# DHEA sulfate

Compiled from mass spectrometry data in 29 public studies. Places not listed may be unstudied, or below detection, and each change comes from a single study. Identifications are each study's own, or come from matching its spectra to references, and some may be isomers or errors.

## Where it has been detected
* blood plasma (Homo sapiens) [15 studies]
* blood serum (Homo sapiens) [7 studies]
* urine (Homo sapiens) [4 studies]
* feces (Homo sapiens) [3 studies]
* blood serum (Bos taurus) [1 study]
* scalp (Homo sapiens) [1 study]
* blood serum (Homo sapiens with Plasmodium falciparum) [1 study]
* liver (Homo sapiens) [1 study]
* blood (Homo sapiens) [1 study]
* red blood cells (Homo sapiens) [1 study]
* feces (microbial community with Homo sapiens) [1 study]

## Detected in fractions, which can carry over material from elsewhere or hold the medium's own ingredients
* HEC-1-A cells, culture medium (Streptococcus pyogenes with Homo sapiens) [1 study]

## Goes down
* age 2 months vs birth — feces of infants and young children — 4.5-fold (n=40)
* age 6 months vs birth — feces of infants and young children — 12-fold (n=40)
* age 24 months vs birth — feces of infants and young children — 82-fold (n=40)